== MOG1 Nuclear import protein MOG1, Saccharomyces cerevisiae ==

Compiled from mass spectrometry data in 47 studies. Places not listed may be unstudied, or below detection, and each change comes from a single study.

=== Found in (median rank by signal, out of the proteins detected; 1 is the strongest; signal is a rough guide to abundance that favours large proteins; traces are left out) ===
- colonies; rank 910 of 2500 (1 study)
- cultured cells; rank 1700 of 3600 (43 studies, middle half 1300 to 2100)
- meiotic cells; rank 1700 of 2600 (1 study)

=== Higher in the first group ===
- Saccharomyces cerevisiae P1 strain colonies grown 4 days on GMA medium; whi2 deletion vs wild type: 1.6-fold (n=3)
- Saccharomyces cerevisiae P1 strain colonies grown 4 days on GMA medium; psr1 psr2 double deletion vs wild type: 1.8-fold (n=3)
- BY4741 yeast cells; NatB catalytic subunit (naa20) knockout vs wild type, both in synthetic complete medium at 30 °C: 1.8-fold (n=4)
- clarified lysate of Saccharomyces cerevisiae BY4742 cells from log-phase culture; desiccated and rehydrated soluble fraction vs total lysate: 1.8-fold (n=3)

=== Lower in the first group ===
- wild-type Saccharomyces cerevisiae cells grown in SCD medium; tunicamycin (4 h) vs untreated: 1.6-fold (n=4)
- diploid SK1 budding yeast cells; 5 h vs 0 h in sporulation medium: 2.6-fold (n=3)